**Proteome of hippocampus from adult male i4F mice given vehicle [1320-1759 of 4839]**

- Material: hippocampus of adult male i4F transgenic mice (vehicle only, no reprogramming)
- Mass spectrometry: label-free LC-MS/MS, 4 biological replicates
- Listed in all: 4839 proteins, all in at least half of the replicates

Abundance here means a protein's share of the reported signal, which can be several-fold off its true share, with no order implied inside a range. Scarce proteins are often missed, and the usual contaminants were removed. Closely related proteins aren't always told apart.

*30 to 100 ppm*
Aacs (Acetoacetyl-CoA synthetase); Abce1 (ATP-binding cassette sub-family E member 1); Abhd6 (Monoacylglycerol lipase ABHD6); Abracl (Costars family protein ABRACL); Acaa1a (3-ketoacyl-CoA thiolase A, peroxisomal); Acads (Short-chain specific acyl-CoA dehydrogenase, mitochondrial); Acot11 (Acyl-coenzyme A thioesterase 11); Acss1 (Acetyl-coenzyme A synthetase 2-like, mitochondrial); Actr10 (Actin-related protein 10); Actr3b (Actin-related protein 3B); Acyp2 (Acylphosphatase-2); Adgrb3 (Adhesion G protein-coupled receptor B3); Adrm1 (Proteasomal ubiquitin receptor ADRM1); Adsl (Adenylosuccinate lyase); Agfg2 (Arf-GAP domain and FG repeat-containing protein 2); Agrn (Agrin); Aimp1 (Aminoacyl tRNA synthase complex-interacting multifunctional protein 1); Aip (AH receptor-interacting protein); Ak2 (Adenylate kinase 2, mitochondrial); Akap12 (A-kinase anchor protein 12).
Akr1e2 (1,5-anhydro-D-fructose reductase); Alad (Delta-aminolevulinic acid dehydratase); Aldh3a2 (Aldehyde dehydrogenase family 3 member A2); Aldh9a1 (4-trimethylaminobutyraldehyde dehydrogenase); Anks1b (Ankyrin repeat and sterile alpha motif domain-containing protein 1B); Anxa2 (Annexin A2); Apeh (Acylamino-acid-releasing enzyme); Api5 (Apoptosis inhibitor 5); Apmap (Adipocyte plasma membrane-associated protein); Arfgef2 (Brefeldin A-inhibited guanine nucleotide-exchange protein 2); Arfip2 (Arfaptin-2); Arhgap21 (Rho GTPase-activating protein 21); Arhgap23 (Rho GTPase-activating protein 23); Arhgef12 (Rho guanine nucleotide exchange factor 12); Arl8b (ADP-ribosylation factor-like protein 8B); Arrb1 (Beta-arrestin-1); Atg7 (Ubiquitin-like modifier-activating enzyme ATG7); Atxn10 (Ataxin-10); Avl9 (Late secretory pathway protein AVL9 homolog); B2m (Beta-2-microglobulin).
Bckdha (2-oxoisovalerate dehydrogenase subunit alpha, mitochondrial); Bcs1l (Mitochondrial chaperone BCS1); Bdh2 (Dehydrogenase/reductase SDR family member 6); Begain (Brain-enriched guanylate kinase-associated protein); Bles03 (UPF0696 protein C11orf68 homolog); Bpgm (Bisphosphoglycerate mutase); Bsn (Protein bassoon); Bzw1 (eIF5-mimic protein 2); C4b (Complement C4-B); Cacnb3 (Voltage-dependent L-type calcium channel subunit beta-3); Calu (Calumenin); Capg (Macrophage-capping protein); Capn5 (Calpain-5); Capns1 (Calpain small subunit 1); Capza1 (F-actin-capping protein subunit alpha-1); Cbs (Cystathionine beta-synthase); Cc2d1a (Coiled-coil and C2 domain-containing protein 1A); Ccdc22 (Coiled-coil domain-containing protein 22); Ccdc6 (Coiled-coil domain-containing protein 6); Cd82 (CD82 antigen).
Cdc5l (Cell division cycle 5-like protein); Cdh13 (Cadherin-13); Celf1 (CUGBP Elav-like family member 1); Cenpv (Centromere protein V); Chmp2a (Charged multivesicular body protein 2a); Ckap4 (Cytoskeleton-associated protein 4); Clasp1 (CLIP-associating protein 1); Cmbl (Carboxymethylenebutenolidase homolog); Cnot1 (CCR4-NOT transcription complex subunit 1); Cnpy2 (Protein canopy homolog 2); Commd2 (COMM domain-containing protein 2); Cpne4 (Copine-4); Cpsf6 (Cleavage and polyadenylation specificity factor subunit 6); Crat (Carnitine O-acetyltransferase); Crtc1 (CREB-regulated transcription coactivator 1); Ctnna1 (Catenin alpha-1); Cul1 (Cullin-1); Cul2 (Cullin-2); Cyp46a1 (Cholesterol 24-hydroxylase); Dagla (Diacylglycerol lipase-alpha).
Dcps (m7GpppX diphosphatase); Dcxr (L-xylulose reductase); Ddah2 (Putative hydrolase DDAH2); Ddx17 (Probable ATP-dependent RNA helicase DDX17); Ddx19a (ATP-dependent RNA helicase DDX19A); Dek (Protein DEK); Denr (Density-regulated protein); Dhrs4 (Dehydrogenase/reductase SDR family member 4); Dip2a (Disco-interacting protein 2 homolog A); Diras1 (GTP-binding protein Di-Ras1); Dmd (Dystrophin); Dmwd (Dystrophia myotonica WD repeat-containing protein); Dnajc7 (DnaJ homolog subfamily C member 7); Dock3 (Dedicator of cytokinesis protein 3); Dpp10 (Inactive dipeptidyl peptidase 10); Drg2 (Developmentally-regulated GTP-binding protein 2); Dync1i2 (Cytoplasmic dynein 1 intermediate chain 2); Ech1 (Delta(3,5)-Delta(2,4)-dienoyl-CoA isomerase, mitochondrial); Ehd4 (EH domain-containing protein 4); Eif2s2 (Eukaryotic translation initiation factor 2 subunit 2).
Eif3d (Eukaryotic translation initiation factor 3 subunit D); Eif3g (Eukaryotic translation initiation factor 3 subunit G); Eif3i (Eukaryotic translation initiation factor 3 subunit I); Eif3k (Eukaryotic translation initiation factor 3 subunit K); Eif4e (Eukaryotic translation initiation factor 4E); Eipr1 (EARP and GARP complex-interacting protein 1); Elavl3 (ELAV-like protein 3); Elp1 (Elongator complex protein 1); Emc2 (ER membrane protein complex subunit 2); Emd (Emerin); Enpp6 (Glycerophosphocholine cholinephosphodiesterase ENPP6); Ensa (Alpha-endosulfine); Etf1 (Eukaryotic peptide chain release factor subunit 1); Ewsr1 (RNA-binding protein EWS); Exoc2 (Exocyst complex component 2); Exoc3 (Exocyst complex component 3); Exog (Nuclease EXOG, mitochondrial); Faah (Fatty-acid amide hydrolase 1); Fahd1 (Oxaloacetate tautomerase FAHD1, mitochondrial); Fam162a (Protein FAM162A).
Fam177a1 (Protein FAM177A1); Fam98b (Protein FAM98B); Fbxo22 (F-box only protein 22); Fbxo41 (F-box only protein 41); Fdps (Farnesyl pyrophosphate synthase); Fermt2 (Fermitin family homolog 2); Fgb (Fibrinogen beta chain); Fgg (Fibrinogen gamma chain); Fis1 (Mitochondrial fission 1 protein); Flad1 (FAD synthase); Frrs1l (DOMON domain-containing protein FRRS1L); Fxyd7 (FXYD domain-containing ion transport regulator 7); Gaa (Lysosomal alpha-glucosidase); Gab1 (GRB2-associated-binding protein 1); Gabarapl2 (Gamma-aminobutyric acid receptor-associated protein-like 2); Gabra1 (Gamma-aminobutyric acid receptor subunit alpha-1); Gabrb3 (Gamma-aminobutyric acid receptor subunit beta-3); Galk1 (Galactokinase); Gart (Trifunctional purine biosynthetic protein adenosine-3); Gatd1 (Glutamine amidotransferase-like class 1 domain-containing protein 1).
Gcdh (Glutaryl-CoA dehydrogenase, mitochondrial); Gclm (Glutamate--cysteine ligase regulatory subunit); Gcn1 (Stalled ribosome sensor GCN1); Gdpd1 (Lysophospholipase D GDPD1); Gfm1 (Elongation factor G, mitochondrial); Ggct (Gamma-glutamylcyclotransferase); Ggt7 (Glutathione hydrolase 7); Gipc1 (PDZ domain-containing protein GIPC1); Gldc (Glycine dehydrogenase (decarboxylating), mitochondrial); Glrx5 (Glutaredoxin-related protein 5, mitochondrial); Gm2a (Ganglioside GM2 activator); Gmppb (Mannose-1-phosphate guanylyltransferase catalytic subunit beta); Gnao1 (Guanine nucleotide-binding protein G(o) subunit alpha); Gng13 (Guanine nucleotide-binding protein G(I)/G(S)/G(O) subunit gamma-13); Gng4 (Guanine nucleotide-binding protein G(I)/G(S)/G(O) subunit gamma-4); Gnl1 (Guanine nucleotide-binding protein-like 1); Gorasp2 (Golgi reassembly-stacking protein 2); Gpr37l1 (G-protein coupled receptor 37-like 1); Gpt (Alanine aminotransferase 1); Gpx1 (Glutathione peroxidase 1).
Grb2 (Growth factor receptor-bound protein 2); Grcc10 (Protein C10); Grm2 (Metabotropic glutamate receptor 2); Grm7 (Metabotropic glutamate receptor 7); Grn (Progranulin); Grpel1 (GrpE protein homolog 1, mitochondrial); Gstm7 (Glutathione S-transferase Mu 7); Gtf2i (General transcription factor II-I); Hapln4 (Hyaluronan and proteoglycan link protein 4); Hars1 (Histidine--tRNA ligase, cytoplasmic); Hcfc1 (Host cell factor 1); Hdac6 (Protein deacetylase HDAC6); Hdgf (Hepatoma-derived growth factor); Herc4 (Probable E3 ubiquitin-protein ligase HERC4); Hfm1 (Probable ATP-dependent DNA helicase HFM1); Hip1r (Huntingtin-interacting protein 1-related protein); Hk2 (Hexokinase-2); Hmox2 (Heme oxygenase 2); Hnmt (Histamine N-methyltransferase); Hnrnpa0 (Heterogeneous nuclear ribonucleoprotein A0).
Hnrnpll (Heterogeneous nuclear ribonucleoprotein L-like); Homer1 (Homer protein homolog 1); Homer2 (Homer protein homolog 2); Hpcal1 (Hippocalcin-like protein 1); Hpx (Hemopexin); Hsbp1 (Heat shock factor-binding protein 1); Hspa1l (Heat shock 70 kDa protein 1-like); Ide (Insulin-degrading enzyme); Igbp1 (Immunoglobulin-binding protein 1); Igkc (Immunoglobulin kappa constant); Inpp4a (Inositol polyphosphate-4-phosphatase type I A); Ipo9 (Importin-9); Irgq (Immunity-related GTPase family Q protein); Iscu (Iron-sulfur cluster assembly enzyme ISCU); Isoc2a (Isochorismatase domain-containing protein 2A); Itgav (Integrin alpha-V); Itgb2 (Integrin beta-2); Jam3 (Junctional adhesion molecule C); Kars1 (Lysine--tRNA ligase); Kgd4 (Alpha-ketoglutarate dehydrogenase component 4).
Kiaa1549 (UPF0606 protein KIAA1549); Kiaa1671 (Uncharacterized protein KIAA1671); Kif3a (Kinesin-like protein KIF3A); Kif5a (Kinesin heavy chain isoform 5A); Kit (Mast/stem cell growth factor receptor Kit); Kpna3 (Importin subunit alpha-4); Krt18 (Keratin, type I cytoskeletal 18); Krt8 (Keratin, type II cytoskeletal 8); Lama2 (Laminin subunit alpha-2); Lama5 (Laminin subunit alpha-5); Larp1 (La-related protein 1); Lgi3 (Leucine-rich repeat LGI family member 3); Lman2 (Vesicular integral-membrane protein VIP36); Lmtk3 (Serine/threonine-protein kinase LMTK3); Lnpk (Endoplasmic reticulum junction formation protein lunapark); Lrrc40 (Leucine-rich repeat-containing protein 40); Lrrc4b (Leucine-rich repeat-containing protein 4B); Lrrc57 (Leucine-rich repeat-containing protein 57); Lrrc59 (Leucine-rich repeat-containing protein 59); Lrrc8c (Volume-regulated anion channel subunit LRRC8C).
Luzp1 (Leucine zipper protein 1); Lynx1 (Ly-6/neurotoxin-like protein 1); Macrod1 (ADP-ribose glycohydrolase MACROD1); Man2c1 (Alpha-mannosidase 2C1); Manf (Mesencephalic astrocyte-derived neurotrophic factor); Marcks (Myristoylated alanine-rich C-kinase substrate); Mblac2 (Acyl-coenzyme A thioesterase MBLAC2); Me2 (NAD-dependent malic enzyme, mitochondrial); Micu1 (Calcium uptake protein 1, mitochondrial); Micu3 (Calcium uptake protein 3, mitochondrial); Mrpl12 (Large ribosomal subunit protein bL12m); Mug1 (Murinoglobulin-1); Mvp (Major vault protein); Myg1 (MYG1 exonuclease); Naa15 (N-alpha-acetyltransferase 15, NatA auxiliary subunit); Nae1 (NEDD8-activating enzyme E1 regulatory subunit); Nagk (N-acetyl-D-glucosamine kinase); Nap1l1 (Nucleosome assembly protein 1-like 1); Nck2 (Cytoplasmic protein NCK2); Ndufa1 (NADH dehydrogenase [ubiquinone] 1 alpha subcomplex subunit 1).
Ndufab1 (Acyl carrier protein, mitochondrial); Nell2 (Protein kinase C-binding protein NELL2); Ngef (Ephexin-1); Nid2 (Nidogen-2); Nif3l1 (NIF3-like protein 1); Nit1 (Deaminated glutathione amidase); Nit2 (Omega-amidase NIT2); Nlgn2 (Neuroligin-2); Nomo1 (BOS complex subunit NOMO1); Nploc4 (Nuclear protein localization protein 4 homolog); Nrn1 (Neuritin); Nudt2 (Bis(5'-nucleosyl)-tetraphosphatase [asymmetrical]); Nudt21 (Cleavage and polyadenylation specificity factor subunit 5); Numa1 (Nuclear mitotic apparatus protein 1); Nwd2 (NACHT and WD repeat domain-containing protein 2); Ociad2 (OCIA domain-containing protein 2); Oscp1 (Protein OSCP1); P4hb (Protein disulfide-isomerase); Pafah1b3 (Platelet-activating factor acetylhydrolase IB subunit alpha1); Paip1 (Polyadenylate-binding protein-interacting protein 1).
Pak2 (Serine/threonine-protein kinase PAK 2); Pak3 (Serine/threonine-protein kinase PAK 3); Pcbd1 (Pterin-4-alpha-carbinolamine dehydratase); Pcbp4 (Poly(rC)-binding protein 4); Pcyt2 (Ethanolamine-phosphate cytidylyltransferase); Pdcd10 (Programmed cell death protein 10); Pdk1 ([Pyruvate dehydrogenase (acetyl-transferring)] kinase isozyme 1, mitochondrial); Pef1 (Peflin); Pex5l (PEX5-related protein); Pfdn5 (Prefoldin subunit 5); Pfdn6 (Prefoldin subunit 6); Pgk1 (Phosphoglycerate kinase 1); Pgm3 (Phosphoacetylglucosamine mutase); Pgrmc2 (Membrane-associated progesterone receptor component 2); Phyhipl (Phytanoyl-CoA hydroxylase-interacting protein-like); Pkm (Pyruvate kinase PKM); Plcd1 (1-phosphatidylinositol 4,5-bisphosphate phosphodiesterase delta-1); Plekha7 (Pleckstrin homology domain-containing family A member 7); Plin3 (Perilipin-3); Plppr2 (Phospholipid phosphatase-related protein type 2).
Plxnb2 (Plexin-B2); Plxnb3 (Plexin-B3); Pmm1 (Phosphomannomutase 1); Pmpca (Mitochondrial-processing peptidase subunit alpha); Pnpo (Pyridoxine-5'-phosphate oxidase); Ppa2 (Inorganic pyrophosphatase 2, mitochondrial); Ppfia3 (Liprin-alpha-3); Ppif (Peptidyl-prolyl cis-trans isomerase F, mitochondrial); Ppm1f (Protein phosphatase 1F); Ppm1h (Protein phosphatase 1H); Ppp2r5b (Serine/threonine-protein phosphatase 2A 56 kDa regulatory subunit beta isoform); Ppp6r2 (Serine/threonine-protein phosphatase 6 regulatory subunit 2); Praf2 (PRA1 family protein 2); Prickle2 (Prickle-like protein 2); Prkcb (Protein kinase C beta type); Prpf8 (Pre-mRNA-processing-splicing factor 8); Prrt1 (Proline-rich transmembrane protein 1); Prrt3 (Proline-rich transmembrane protein 3); Prune1 (Exopolyphosphatase PRUNE1); Psmd7 (26S proteasome non-ATPase regulatory subunit 7).
Psme2 (Proteasome activator complex subunit 2); Pten (Phosphatidylinositol 3,4,5-trisphosphate 3-phosphatase and dual-specificity protein phosphatase PTEN); Ptgr3 (Prostaglandin reductase-3); Ptpn23 (Tyrosine-protein phosphatase non-receptor type 23); Ptpn9 (Tyrosine-protein phosphatase non-receptor type 9); Ptprn2 (Receptor-type tyrosine-protein phosphatase N2); Pycr2 (Pyrroline-5-carboxylate reductase 2); Q91V76 (Ester hydrolase C11orf54 homolog); Qars1 (Glutamine--tRNA ligase); Rab11b (Ras-related protein Rab-11B); Rab11fip5 (Rab11 family-interacting protein 5); Rab12 (Ras-related protein Rab-12); Rab4b (Ras-related protein Rab-4B); Rab5b (Ras-related protein Rab-5B); Rab8b (Ras-related protein Rab-8B); Rabggta (Geranylgeranyl transferase type-2 subunit alpha); Ranbp2 (E3 SUMO-protein ligase RanBP2); Rangap1 (Ran GTPase-activating protein 1); Rap1a (Ras-related protein Rap-1A); Rap1b (Ras-related protein Rap-1b).
Rasa3 (Ras GTPase-activating protein 3); Rasgrf1 (Ras-specific guanine nucleotide-releasing factor 1); Rbm3 (RNA-binding protein 3); Rbp1 (Retinol-binding protein 1); Rbx1 (E3 ubiquitin-protein ligase RBX1); Rcc2 (Protein RCC2); Rdh14 (Retinol dehydrogenase 14); Reps2 (RalBP1-associated Eps domain-containing protein 2); Rhog (Rho-related GTP-binding protein RhoG); Rin1 (Ras and Rab interactor 1); Rmdn3 (Regulator of microtubule dynamics protein 3); Rpl18 (Large ribosomal subunit protein eL18); Rpl28 (Large ribosomal subunit protein eL28); Rpl32 (Large ribosomal subunit protein eL32); Rpl35a (Large ribosomal subunit protein eL33); Rpl38 (Large ribosomal subunit protein eL38); Rpl7 (Large ribosomal subunit protein uL30); Rpl7a (Large ribosomal subunit protein eL8); Rpl8 (Large ribosomal subunit protein uL2); Rplp1 (Large ribosomal subunit protein P1).
Rps15 (Small ribosomal subunit protein uS19); Rps2 (Small ribosomal subunit protein uS5); Rps23 (Small ribosomal subunit protein uS12); Rps24 (Small ribosomal subunit protein eS24); Rrbp1 (Ribosome-binding protein 1); S100a13 (Protein S100-A13); S100a6 (Protein S100-A6); Safb (Scaffold attachment factor B1); Sarnp (SAP domain-containing ribonucleoprotein); Sbds (Ribosome maturation protein SBDS); Scai (Protein SCAI); Scamp3 (Secretory carrier-associated membrane protein 3); Scn2b (Sodium channel regulatory subunit beta-2); Scrn3 (Secernin-3); Sdcbp (Syntenin-1); Sdr39u1 (Epimerase family protein SDR39U1); Sepsecs (O-phosphoseryl-tRNA(Sec) selenium transferase); Septin3 (Neuronal-specific septin-3); Serpina3k (Serine protease inhibitor A3K); Serpinb1a (Leukocyte elastase inhibitor A).
Set (Protein SET); Sf1 (Splicing factor 1); Sf3a1 (Splicing factor 3A subunit 1); Sh2d5 (SH2 domain-containing protein 5); Sh3gl3 (Endophilin-A3); Shmt2 (Serine hydroxymethyltransferase, mitochondrial); Sipa1l3 (Signal-induced proliferation-associated 1-like protein 3); Slc25a23 (Mitochondrial adenyl nucleotide antiporter SLC25A23); Slc25a27 (Mitochondrial uncoupling protein 4); Slc2a1 (Solute carrier family 2, facilitated glucose transporter member 1); Slc2a13 (Proton myo-inositol cotransporter); Slc30a3 (Probable proton-coupled zinc antiporter SLC30A3); Snap29 (Synaptosomal-associated protein 29); Snrpa (U1 small nuclear ribonucleoprotein A); Snrpb (Small nuclear ribonucleoprotein-associated protein B); Snta1 (Alpha-1-syntrophin); Snu13 (NHP2-like protein 1); Snx30 (Sorting nexin-30); Snx4 (Sorting nexin-4); Snx5 (Sorting nexin-5).
Sort1 (Sortilin); Sparcl1 (SPARC-like protein 1); Srrt (Serrate RNA effector molecule homolog); Ssb (Lupus La protein homolog); Stk39 (STE20/SPS1-related proline-alanine-rich protein kinase); Stoml2 (Stomatin-like protein 2, mitochondrial); Stum (Protein stum homolog); Stxbp5 (Syntaxin-binding protein 5); Stxbp6 (Syntaxin-binding protein 6); Syt12 (Synaptotagmin-12); Tagln (Transgelin); Tanc2 (Protein TANC2); Taok1 (Serine/threonine-protein kinase TAO1); Tbcd (Tubulin-specific chaperone D); Tecr (Very-long-chain enoyl-CoA reductase); Tenm4 (Teneurin-4); Tfam (Transcription factor A, mitochondrial); Thbs1 (Thrombospondin-1); Thnsl1 (Threonine synthase-like 1); Thrap3 (Thyroid hormone receptor-associated protein 3).
Timm10b (Mitochondrial import inner membrane translocase subunit Tim10 B); Timm29 (Mitochondrial import inner membrane translocase subunit Tim29); Timm50 (Mitochondrial import inner membrane translocase subunit TIM50); Tjp2 (Tight junction protein 2); Tmem11 (Transmembrane protein 11, mitochondrial); Tmod1 (Tropomodulin-1); Tmx2 (Thioredoxin-related transmembrane protein 2); Tmx4 (Thioredoxin-related transmembrane protein 4); Tomm40 (Mitochondrial import receptor subunit TOM40 homolog); Tpm4 (Tropomyosin alpha-4 chain); Tra2b (Transformer-2 protein homolog beta); Trim32 (E3 ubiquitin-protein ligase TRIM32); Tspan7 (Tetraspanin-7); Tsr2 (Pre-rRNA-processing protein TSR2 homolog); Tst (Thiosulfate sulfurtransferase); Ttll12 (Tubulin--tyrosine ligase-like protein 12); Tubal3 (Tubulin alpha chain-like 3); Txndc17 (Thioredoxin domain-containing protein 17); U2af1 (Splicing factor U2AF 35 kDa subunit); U2af2 (Splicing factor U2AF 65 kDa subunit).
Uba5 (Ubiquitin-like modifier-activating enzyme 5); Uba6 (Ubiquitin-like modifier-activating enzyme 6); Ube2v2 (Ubiquitin-conjugating enzyme E2 variant 2); Ube2z (Ubiquitin-conjugating enzyme E2 Z); Ubr4 (E3 ubiquitin-protein ligase UBR4); Uchl3 (Ubiquitin carboxyl-terminal hydrolase isozyme L3); Uchl5 (Ubiquitin carboxyl-terminal hydrolase isozyme L5); Ufc1 (Ubiquitin-fold modifier-conjugating enzyme 1); Ufd1 (Ubiquitin recognition factor in ER-associated degradation protein 1); Ufm1 (Ubiquitin-fold modifier 1); Uts2 (Urotensin-2); Vbp1 (Prefoldin subunit 3); Vcam1 (Vascular cell adhesion protein 1); Vps11 (Vacuolar protein sorting-associated protein 11 homolog); Vps13a (Intermembrane lipid transfer protein VPS13A); Vps18 (Vacuolar protein sorting-associated protein 18 homolog); Vps28 (Vacuolar protein sorting-associated protein 28 homolog); Vps4a (Vacuolar protein sorting-associated protein 4A); Wfs1 (Wolframin); Wipi2 (WD repeat domain phosphoinositide-interacting protein 2).